# TRM3 (tRNA (guanosine(18)-2'-O)-methyltransferase) in Saccharomyces cerevisiae

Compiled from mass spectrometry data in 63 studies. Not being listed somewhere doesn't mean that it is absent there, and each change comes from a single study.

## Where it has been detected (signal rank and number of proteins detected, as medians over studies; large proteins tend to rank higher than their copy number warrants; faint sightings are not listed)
- cultured cells; no. 1200 of 3400 (58 studies, middle half 940 to 1700)
- meiotic cells; no. 1800 of 2600 (1 study)

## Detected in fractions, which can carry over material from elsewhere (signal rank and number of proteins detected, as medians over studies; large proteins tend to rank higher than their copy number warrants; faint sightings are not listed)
- cultured cells, ribosomes; no. 200 of 1900 (1 study)
- cultured cells, cytosol; no. 260 of 2600 (1 study)
- cultured cells, chromatin; no. 760 of 4300 (2 studies, 620 to 890)
- cultured cells, insoluble fraction; no. 760 of 3200 (2 studies, 690 to 820)

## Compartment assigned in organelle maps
- cytosol; yeast cells

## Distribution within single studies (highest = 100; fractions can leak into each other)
- fractions of cultured cells: whole 100, carbonate-washed membranes 40, crude membranes 34, ER membranes, Rtn1 immunoisolation 26
- fractions of cultured cells: cytosol 100, 1,000 g pellet 19, 12,000 g pellet 14, 24,000 g pellet 12, down to 78,000 g pellet 3

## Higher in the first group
- NatA knockout vs wild type, both grown on glycerol, in BY4741 yeast cells: 2× (n=3)

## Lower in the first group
- 2 ug/ml tunicamycin (3 h) vs untreated, in whole-cell homogenate of Saccharomyces cerevisiae (strain SSY122) cells grown in SCD medium: 1.8× (n=3)

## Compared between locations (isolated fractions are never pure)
- Elo3-isolated ER membranes vs whole cell lysate, in Saccharomyces cerevisiae cells expressing Elo3 bait grown in SCD complete medium: 1.5× lower (n=3)
- Rtn1-isolated ER membranes vs whole cell lysate, in Saccharomyces cerevisiae cells expressing Rtn1 bait grown in SCD complete medium: 1.5× lower (n=3)